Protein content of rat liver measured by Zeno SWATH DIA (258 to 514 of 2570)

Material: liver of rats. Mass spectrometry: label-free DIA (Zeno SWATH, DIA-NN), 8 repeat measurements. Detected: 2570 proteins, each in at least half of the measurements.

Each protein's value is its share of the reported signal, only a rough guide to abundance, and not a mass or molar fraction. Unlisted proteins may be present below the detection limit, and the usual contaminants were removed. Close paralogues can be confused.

Trmt10c: 950 ppm; Rpl19: 950 ppm; Sult1b1: 950 ppm; Acox2: 950 ppm; Pgm1: 950 ppm; Pon1: 940 ppm; Rpl14: 940 ppm; Fdps: 940 ppm.
Tuba4a: 940 ppm; Idh2: 930 ppm; Upb1: 930 ppm; Rpsa: 930 ppm; Tkfc: 910 ppm; Rpl23: 910 ppm; Rpl11: 910 ppm; Rpl27: 900 ppm.
Cyp2c70: 900 ppm; Glyat: 900 ppm; Etfdh: 900 ppm; Rack1: 900 ppm; Atp5mf: 890 ppm; Hba1: 890 ppm; Sod2: 890 ppm; Rpn1: 890 ppm.
Hp: 880 ppm; Dpys: 880 ppm; Pgd: 880 ppm; Cyp2e1: 880 ppm; Vat1: 870 ppm; Bhmt2: 870 ppm; Calm1/Calm2/Calm3: 860 ppm; Esd: 860 ppm.
Canx: 850 ppm; Slc27a5: 850 ppm; Sar1b: 850 ppm; Maob: 850 ppm; Atp5pb: 850 ppm; Rpl21: 850 ppm; Ivd: 850 ppm; Acadvl: 850 ppm.
Hsp90aa1: 840 ppm; Rpl7: 840 ppm; Taldo1: 840 ppm; Gsta4: 840 ppm; Fasn: 840 ppm; Rpl27a: 840 ppm; Sult1c1: 840 ppm; Cyp2c23: 840 ppm.
Uqcrc1: 840 ppm; Cyp2d1: 830 ppm; Hnrnpk: 830 ppm; Tpm4: 820 ppm; Eef1d: 820 ppm; Tuba1c: 820 ppm; Bckdha: 820 ppm; Hyou1: 810 ppm.
Cisd1: 810 ppm; Ugt1a6: 810 ppm; Rab1A: 800 ppm; Serpina1: 800 ppm; Aspdh: 790 ppm; Cdk5rap3: 790 ppm; Eif4a2: 790 ppm; Rps18: 790 ppm.
Hmgb1: 790 ppm; Cmpk1: 790 ppm; Ddost: 780 ppm; Fabp7: 780 ppm; Tpt1: 780 ppm; A1m: 780 ppm; Acsm5: 780 ppm; Sdhb: 770 ppm.
Manf: 770 ppm; Ugt1a1: 770 ppm; Rpl36: 760 ppm; Rplp0: 760 ppm; Ptges3: 750 ppm; Rpl3: 750 ppm; Fmo3: 750 ppm; Cep55: 750 ppm.
Gdi2: 740 ppm; Aco1: 740 ppm; Apoa1: 730 ppm; Asl: 730 ppm; Snd1: 730 ppm; Rps7: 720 ppm; Alad: 720 ppm; Ech1: 710 ppm.
Rps14: 710 ppm; Serpina3k: 710 ppm; P56571 (ES1 protein homolog, mitochondrial): 710 ppm; Ftcd: 710 ppm; Prdx3: 710 ppm; Anxa6: 700 ppm; Rps11: 700 ppm; Prdx2: 700 ppm.
Glo1: 690 ppm; Hspa2: 690 ppm; Ccdc33: 680 ppm; Sdha: 670 ppm; Got1: 660 ppm; Pon3: 660 ppm; Haao: 660 ppm; Fbp1: 660 ppm.
Cdk16: 660 ppm; Rad50: 650 ppm; Ces1e: 650 ppm; Slc25a3: 650 ppm; Rhoa: 650 ppm; Phyh: 650 ppm; Aco2: 650 ppm; Rps9: 640 ppm.
Serpina3l: 640 ppm; Rps27: 640 ppm; Aox3: 640 ppm; Aifm1: 640 ppm; Pklr: 640 ppm; Gclm: 630 ppm; Rpn2: 620 ppm; C3: 620 ppm.
Ran: 620 ppm; Dhrs4: 610 ppm; Hibadh: 610 ppm; Agxt2: 610 ppm; Vim: 610 ppm; Ctsc: 610 ppm; Calu: 610 ppm; Mug1: 610 ppm.
Rdh7: 610 ppm; Hnrnpu: 610 ppm; Pls3: 600 ppm; Uqcrc2: 600 ppm; Por: 600 ppm; Gne: 590 ppm; Vapa: 590 ppm; Tubb2a: 590 ppm.
Acly: 590 ppm; Tufm: 590 ppm; Nsdhl: 590 ppm; Hprt1: 590 ppm; Pgam1: 590 ppm; Carhsp1: 580 ppm; Hdlbp: 580 ppm; Hacl1: 570 ppm.
Dnajc3: 570 ppm; Rpl15: 570 ppm; Apob: 570 ppm; Ndufv2: 570 ppm; Dstn: 560 ppm; Cyp2d3: 560 ppm; Adhfe1: 550 ppm; Pabpc1: 550 ppm.
Cfl1: 550 ppm; Ncl: 550 ppm; Crip2: 550 ppm; Diaph1: 540 ppm; Nucb2: 540 ppm; Uqcrh: 540 ppm; Akr1e2: 540 ppm; Cyb5r3: 540 ppm.
C1qbp: 540 ppm; Tmed9: 540 ppm; Sardh: 530 ppm; Ywhaz: 530 ppm; Cpq: 530 ppm; Acsl5: 530 ppm; Sult2a1: 530 ppm; Pdhb: 520 ppm.
Cct2: 520 ppm; Pbld: 520 ppm; Hsd3b5: 520 ppm; Reep6: 520 ppm; Tecr: 520 ppm; Ugdh: 520 ppm; Echdc3: 510 ppm; Adh5: 510 ppm.
Cyp2a1: 510 ppm; Rpl32: 500 ppm; Cct3: 500 ppm; Psma1: 500 ppm; Ddah1: 500 ppm; Rbp1: 490 ppm; Fahd1: 490 ppm; Agmat: 490 ppm.
Dcxr: 490 ppm; Naxe: 490 ppm; Bsg: 490 ppm; St13: 490 ppm; Fga: 490 ppm; Arf5: 490 ppm; Akr7a2: 480 ppm; Acot2: 480 ppm.
Maoa: 480 ppm; Aadat: 480 ppm; Gsto1: 480 ppm; Hsd17b2: 470 ppm; Hnrnph2: 470 ppm; Ube2n: 470 ppm; Mt-atp8: 470 ppm; Gda: 470 ppm.
Cct4: 470 ppm; Psma7: 460 ppm; Gstk1: 460 ppm; Ahsg: 460 ppm; Khk: 460 ppm; Cltc: 460 ppm; Ybx1: 460 ppm; Tmed10: 450 ppm.
Srsf2: 450 ppm; Ttc36: 450 ppm; Atp5f1e: 450 ppm; Stip1: 450 ppm; Atp1a1: 450 ppm; Mtdh: 450 ppm; Rac1: 440 ppm; Anp32a: 440 ppm.
Ak4: 440 ppm; Atp5mg: 440 ppm; Ctsd: 440 ppm; Ndrg2: 440 ppm; Fmo5: 430 ppm; Immt: 430 ppm; Gars1: 430 ppm; Acp1: 430 ppm.
Pygm: 430 ppm; Acox1: 430 ppm; Cyp2b3: 430 ppm; Uqcrfs1: 430 ppm; Wdr1: 430 ppm; Fkbp1a: 430 ppm; Ndufs4: 420 ppm; Fetub: 420 ppm.
Pdha1: 420 ppm; Uba1: 420 ppm; H1-5: 420 ppm; Fth1: 420 ppm; Gpi: 420 ppm; Fmo1: 420 ppm; Cct5: 410 ppm; Oat: 410 ppm.
Cs: 410 ppm; Hnrnpc: 410 ppm; Apmap: 410 ppm; Msn: 410 ppm; Tbca: 400 ppm; Dnaja1: 400 ppm; Tmed5: 400 ppm; Acsf2: 400 ppm.
Cmbl: 400 ppm; Spata20: 400 ppm, seen in 4 of 8; Psmd10: 400 ppm; Fabp5: 400 ppm; Rab6a: 400 ppm; Anxa3: 400 ppm; Auh: 400 ppm; Acox3: 390 ppm.
Pcca: 390 ppm.